Gallus gallus E3 ubiquitin-protein ligase ARIH1 (NP_001025558.2)

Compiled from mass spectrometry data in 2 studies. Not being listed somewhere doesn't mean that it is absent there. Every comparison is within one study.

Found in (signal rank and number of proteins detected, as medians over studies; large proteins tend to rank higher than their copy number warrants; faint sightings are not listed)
upper beak epithelium	rank 880 of 1500 (1 study)
egg tooth	rank 860 of 1400 (1 study)
DF-1 cells	rank 1900 of 2800 (1 study)
DF-1 cells (Gallus gallus with Infectious bursal disease virus)	rank 2000 of 2900 (1 study)